LOC100783307 (Glutaredoxin-dependent peroxiredoxin) in Glycine max

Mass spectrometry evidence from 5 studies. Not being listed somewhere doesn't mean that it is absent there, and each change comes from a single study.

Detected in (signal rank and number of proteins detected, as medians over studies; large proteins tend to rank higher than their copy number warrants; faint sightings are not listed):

* leaf — #220 of 1900 (3 studies, 76 to 250)
* alternative protein food — #400 of 4300 (1 study)
* leaf (Glycine max with Tetranychus urticae) — #190 of 840 (1 study)
* tofu — #320 of 1300 (1 study)
* miso (microbial community with Glycine max) — #360 of 1200 (1 study)
* tempeh (microbial community with Glycine max) — #650 of 1100 (1 study)